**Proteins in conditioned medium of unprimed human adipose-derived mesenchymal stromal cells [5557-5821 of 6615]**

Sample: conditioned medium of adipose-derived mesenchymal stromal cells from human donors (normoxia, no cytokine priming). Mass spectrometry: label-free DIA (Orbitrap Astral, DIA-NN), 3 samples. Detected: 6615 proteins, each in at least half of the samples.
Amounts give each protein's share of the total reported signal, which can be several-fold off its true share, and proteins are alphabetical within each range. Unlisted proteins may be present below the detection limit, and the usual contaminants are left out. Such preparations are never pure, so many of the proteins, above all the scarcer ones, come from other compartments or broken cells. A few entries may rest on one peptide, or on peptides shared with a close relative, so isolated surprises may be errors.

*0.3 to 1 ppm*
Symbol	Protein name
AADAC	Arylacetamide deacetylase
ABCA8	ABC-type organic anion transporter ABCA8
ACSF2	Medium-chain acyl-CoA ligase ACSF2, mitochondrial
ADAM33	Disintegrin and metalloproteinase domain-containing protein 33
ADCY7	Adenylate cyclase type 7
ADO	2-aminoethanethiol dioxygenase
ALG12	Dol-P-Man:Man(7)GlcNAc(2)-PP-Dol alpha-1,6-mannosyltransferase
ALKBH5	RNA demethylase ALKBH5
ANGPT2	Angiopoietin-2
ANKLE2	Ankyrin repeat and LEM domain-containing protein 2
AP4B1	AP-4 complex subunit beta-1
APLP1	Amyloid beta precursor like protein 1
ARHGEF40	Rho guanine nucleotide exchange factor 40
ARNT	Aryl hydrocarbon receptor nuclear translocator
ARSI	Arylsulfatase I
ATF7	Cyclic AMP-dependent transcription factor ATF-7
ATF7IP	Activating transcription factor 7-interacting protein 1
ATP8B2	Phospholipid-transporting ATPase ID
B4GALT5	Beta-1,4-galactosyltransferase 5
BBS9	Protein PTHB1
BLTP3B	Bridge-like lipid transfer protein family member 3B
BRD8	Bromodomain-containing protein 8
BSDC1	BSD domain-containing protein 1
C16orf89	UPF0764 protein C16orf89
CAB39L	Calcium-binding protein 39-like
CALHM2	Calcium homeostasis modulator protein 2
CAPS	Calcyphosin
CARMIL1	F-actin-uncapping protein LRRC16A
CDK9	Cyclin-dependent kinase 9
CDYL	Chromodomain Y-like protein
CEP43	Centrosomal protein 43
CHAF1B	Chromatin assembly factor 1 subunit B
CHD1L	Chromodomain-helicase-DNA-binding protein 1-like
CHMP7	Charged multivesicular body protein 7
CHTOP	Chromatin target of PRMT1 protein
CLEC16A	Protein CLEC16A
CLIC6	Chloride intracellular channel protein 6
CMIP	C-Maf-inducing protein
CMSS1	Protein CMSS1
CNOT2	CCR4-NOT transcription complex subunit 2
COIL	Coilin
CSNK1G3	Casein kinase I isoform gamma-3
CST6	Cystatin-M
CWC22	Pre-mRNA-splicing factor CWC22 homolog
CXorf38	Uncharacterized protein CXorf38
DAAM1	Disheveled-associated activator of morphogenesis 1
DCAF1	DDB1- and CUL4-associated factor 1
DCP1B	mRNA-decapping enzyme 1B
DGCR2	Integral membrane protein DGCR2/IDD
DICER1	Endoribonuclease Dicer
DNAJB2	DnaJ homolog subfamily B member 2
DNAJC25	DnaJ homolog subfamily C member 25
DNAL1	Dynein axonemal light chain 1
DNLZ	DNL-type zinc finger protein
DPPA5	Developmental pluripotency-associated 5 protein
EEPD1	Endonuclease/exonuclease/phosphatase family domain-containing protein 1
EHMT1	Histone-lysine N-methyltransferase EHMT1
EIF2D	Eukaryotic translation initiation factor 2D
ELP6	Elongator complex protein 6
ERCC3	General transcription and DNA repair factor IIH helicase/translocase subunit XPB
ERFE	Erythroferrone
ESF1	ESF1 homolog
ETV6	Transcription factor ETV6
FAM120B	Constitutive coactivator of peroxisome proliferator-activated receptor gamma
FAM210A	Protein FAM210A
FBXL20	F-box/LRR-repeat protein 20
FGGY	FGGY carbohydrate kinase domain-containing protein
FIBP	Acidic fibroblast growth factor intracellular-binding protein
FRMD4A	FERM domain-containing protein 4A
GAL	Galanin peptides
GALNT11	Polypeptide N-acetylgalactosaminyltransferase 11
GATAD2A	Transcriptional repressor p66-alpha
GEMIN6	Gem-associated protein 6
GHITM	Growth hormone-inducible transmembrane protein
GID4	Glucose-induced degradation protein 4 homolog
GNG11	Guanine nucleotide-binding protein G(I)/G(S)/G(O) subunit gamma-11
GPCPD1	Glycerophosphocholine phosphodiesterase GPCPD1
GPN1	GPN-loop GTPase 1
GPR89A/GPR89B	Golgi pH regulator A
GRK2	Beta-adrenergic receptor kinase 1
GRK5	G protein-coupled receptor kinase 5
HACL1	2-hydroxyacyl-CoA lyase 1
HCLS1	Hematopoietic lineage cell-specific protein
HDAC6	Protein deacetylase HDAC6
HEATR5B	HEAT repeat-containing protein 5B
HELZ	Probable helicase with zinc finger domain
HERC2	E3 ubiquitin-protein ligase HERC2
HFE	Hereditary hemochromatosis protein
HINT3	Adenosine 5'-monophosphoramidase HINT3
HMGN4	High mobility group nucleosome-binding domain-containing protein 4
HOMER1	Homer protein homolog 1
IFIT2	Interferon-induced protein with tetratricopeptide repeats 2
IFT22	Intraflagellar transport protein 22 homolog
IFT80	Intraflagellar transport protein 80 homolog
IGF1R	Insulin-like growth factor 1 receptor
INPP5A	Inositol polyphosphate-5-phosphatase A
INTS10	Integrator complex subunit 10
INTS4	Integrator complex subunit 4
IP6K1	Inositol hexakisphosphate kinase 1
IRS1	Insulin receptor substrate 1
KDM2A	Lysine-specific demethylase 2A
KDM4A	Lysine-specific demethylase 4A
KRI1	Protein KRI1 homolog
KSR1	Kinase suppressor of Ras 1
LDB2	LIM domain-binding protein 2
LIG1	DNA ligase 1
LLPH	Protein LLP homolog
LONP2	Lon protease homolog 2, peroxisomal
LPGAT1	Acyl-CoA:lysophosphatidylglycerol acyltransferase 1
LRCH1	Leucine-rich repeat and calponin homology domain-containing protein 1
LRRN4CL	LRRN4 C-terminal-like protein
LYRM7	Complex III assembly factor LYRM7
MAN1C1	Mannosyl-oligosaccharide 1,2-alpha-mannosidase IC
MAP3K4	Mitogen-activated protein kinase kinase kinase 4
MAP3K7	Mitogen-activated protein kinase kinase kinase 7
MAPKAP1	Target of rapamycin complex 2 subunit MAPKAP1
MBD1	Methyl-CpG-binding domain protein 1
MBLAC2	Acyl-coenzyme A thioesterase MBLAC2
MCAT	Malonyl-CoA-acyl carrier protein transacylase, mitochondrial
MCUB	Calcium uniporter regulatory subunit MCUb, mitochondrial
MECR	Enoyl-[acyl-carrier-protein] reductase, mitochondrial
MED17	Mediator of RNA polymerase II transcription subunit 17
MEPCE	7SK snRNA methylphosphate capping enzyme
MID1	E3 ubiquitin-protein ligase Midline-1
MIF4GD	MIF4G domain-containing protein
MILR1	Allergin-1
MLKL	Mixed lineage kinase domain-like protein
MLYCD	Malonyl-CoA decarboxylase, mitochondrial
MROH1	Maestro heat-like repeat-containing protein family member 1
MRPS24	Small ribosomal subunit protein uS3m
MRPS30	Large ribosomal subunit protein mL65
MSRB2	Methionine-R-sulfoxide reductase B2, mitochondrial
MTRR	Methionine synthase reductase
NAA38	N-alpha-acetyltransferase 38, NatC auxiliary subunit
NAA40	N-alpha-acetyltransferase 40
NARS2	Asparaginyl-tRNA synthetase
NAT1	Arylamine N-acetyltransferase 1
NBEAL2	Neurobeachin-like protein 2
NCBP3	Nuclear cap-binding protein subunit 3
NDN	Necdin
NEPRO	Nucleolus and neural progenitor protein
NFATC4	Nuclear factor of activated T-cells, cytoplasmic 4
NKTR	NK-tumor recognition protein
NOL4L	Nucleolar protein 4-like
NT5C3B	7-methylguanosine phosphate-specific 5'-nucleotidase
NUBP1	Cytosolic Fe-S cluster assembly factor NUBP1
NUDT18	8-oxo-dGDP phosphatase NUDT18
NXT1	NTF2-related export protein 1
OFD1	Centriole and centriolar satellite protein OFD1
OSCAR	Osteoclast-associated immunoglobulin-like receptor
OTUD4	OTU domain-containing protein 4
OXSM	3-oxoacyl-[acyl-carrier-protein] synthase, mitochondrial
PARP12	Protein mono-ADP-ribosyltransferase PARP12
PAXBP1	PAX3- and PAX7-binding protein 1
PBX1	Pre-B-cell leukemia transcription factor 1
PBX2	Pre-B-cell leukemia transcription factor 2
PHF14	PHD finger protein 14
PHKB	Phosphorylase b kinase regulatory subunit beta
PHLDA3	Pleckstrin homology-like domain family A member 3
PI3	Elafin
PID1	PTB-containing, cubilin and LRP1-interacting protein
PIGU	GPI-anchor transamidase component PIGU
PIP4K2B	Phosphatidylinositol 5-phosphate 4-kinase type-2 beta
PLXNA2	Plexin-A2
POLA1	DNA polymerase alpha catalytic subunit
POLR1G	DNA-directed RNA polymerase I subunit RPA34
POLR2F	DNA-directed RNA polymerases I, II, and III subunit RPABC2
POLR3B	DNA-directed RNA polymerase III subunit RPC2
PPP1R14C	Protein phosphatase 1 regulatory subunit 14C
PPP2R5A	Serine/threonine-protein phosphatase 2A 56 kDa regulatory subunit alpha isoform
PRKACB	cAMP-dependent protein kinase catalytic subunit beta
PRKD1	Serine/threonine-protein kinase D1
PRMT9	Protein arginine N-methyltransferase 9
PRR4	Proline-rich protein 4
PTPN2	Tyrosine-protein phosphatase non-receptor type 2
PTPRE	Receptor-type tyrosine-protein phosphatase epsilon
PUM2	Pumilio homolog 2
QTRT1	Queuine tRNA-ribosyltransferase catalytic subunit 1
RAB30	Ras-related protein Rab-30
RAP2A	Ras-related protein Rap-2a
RARS2	Probable arginine--tRNA ligase, mitochondrial
RB1	Retinoblastoma-associated protein
RBCK1	RanBP-type and C3HC4-type zinc finger-containing protein 1
RBM33	RNA-binding protein 33
RBM38	RNA-binding protein 38
RFK	Riboflavin kinase
RHBDF1	Inactive rhomboid protein 1
RICTOR	Rapamycin-insensitive companion of mTOR
RIOX2	Ribosomal oxygenase 2
RNASEH2B	Ribonuclease H2 subunit B
RPAP1	RNA polymerase II-associated protein 1
RPP38	Ribonuclease P protein subunit p38
RPS6KA4	Ribosomal protein S6 kinase alpha-4
RXRB	Retinoic acid receptor RXR-beta
SARM1	NAD(+) hydrolase SARM1
SEC22A	Vesicle-trafficking protein SEC22a
SENP3	Sentrin-specific protease 3
SEPHS2	Selenide, water dikinase 2
SEZ6L2	Seizure 6-like protein 2
SHARPIN	Sharpin
SHKBP1	SH3KBP1-binding protein 1
SIDT2	SID1 transmembrane family member 2
SIRT2	NAD-dependent protein deacetylase sirtuin-2
SLC25A34	Solute carrier family 25 member 34
SLC35A4	SLC35A4 upstream open reading frame protein
SLC35B3	Adenosine 3'-phospho 5'-phosphosulfate transporter 2
SLC7A6	Y+L amino acid transporter 2
SMG5	Nonsense-mediated mRNA decay factor SMG5
SMOC1	SPARC-related modular calcium-binding protein 1
SMURF1	E3 ubiquitin-protein ligase SMURF1
SORT1	Sortilin
SPP1	Osteopontin
STARD3NL	STARD3 N-terminal-like protein
SUGP2	SURP and G-patch domain-containing protein 2
TAF2	Transcription initiation factor TFIID subunit 2
TANGO2	Transport and Golgi organization protein 2 homolog
TAX1BP1	Tax1-binding protein 1
TCTN3	Tectonic-3
TIMM17B	Mitochondrial import inner membrane translocase subunit Tim17-B
TIMM8B	Mitochondrial import inner membrane translocase subunit Tim8 B
TMEM209	Transmembrane protein 209
TMEM247	Transmembrane protein 247
TMEM63A	Mechanosensitive cation channel TMEM63A
TNFAIP8L3	Tumor necrosis factor alpha-induced protein 8-like protein 3
TNFRSF1A	Tumor necrosis factor receptor superfamily member 1A
TOM1L1	TOM1-like protein 1
TOP3B	DNA topoisomerase 3-beta-1
TOR3A	Torsin-3A
TP53BP2	Apoptosis-stimulating of p53 protein 2
TREX1	Three-prime repair exonuclease 1
TRIM33	E3 ubiquitin-protein ligase TRIM33
TSSC4	U5 small nuclear ribonucleoprotein TSSC4
TTC17	Tetratricopeptide repeat protein 17
TULP3	Tubby-related protein 3
UBTD2	Ubiquitin domain-containing protein 2
UCKL1	Uridine-cytidine kinase-like 1
USP32	Ubiquitin carboxyl-terminal hydrolase 32
UTP6	U3 small nucleolar RNA-associated protein 6 homolog
UXT	Protein UXT
VMA12	Vacuolar ATPase assembly protein VMA12
WASHC2C	WASH complex subunit 2C
WDR54	WD repeat-containing protein 54
WDR73	Integrator complex assembly factor WDR73
ZCCHC8	Zinc finger CCHC domain-containing protein 8

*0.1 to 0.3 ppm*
Gene	Name
ADCY9	Adenylate cyclase type 9
ARHGAP21	Rho GTPase-activating protein 21
CCDC60	Coiled-coil domain-containing protein 60
FARP2	FERM, ARHGEF and pleckstrin domain-containing protein 2
FLRT3	Leucine-rich repeat transmembrane protein FLRT3
GATC	Glutamyl-tRNA(Gln) amidotransferase subunit C, mitochondrial
GDF5	Growth/differentiation factor 5
GXYLT2	Glucoside xylosyltransferase 2
IL10RB	Interleukin-10 receptor subunit beta
MEX3A	RNA-binding protein MEX3A
MON1B	Vacuolar fusion protein MON1 homolog B
MRPL33	Large ribosomal subunit protein bL33m
NOTCH1	Neurogenic locus notch homolog protein 1
PDE4DIP	Myomegalin
SESTD1	SEC14 domain and spectrin repeat-containing protein 1
SMIM20	Small integral membrane protein 20
STARD5	StAR-related lipid transfer protein 5
SUGP1	SURP and G-patch domain-containing protein 1
TMEM131	Transmembrane protein 131
ZC3HAV1L	Zinc finger CCCH-type antiviral protein 1-like
ZFAND6	AN1-type zinc finger protein 6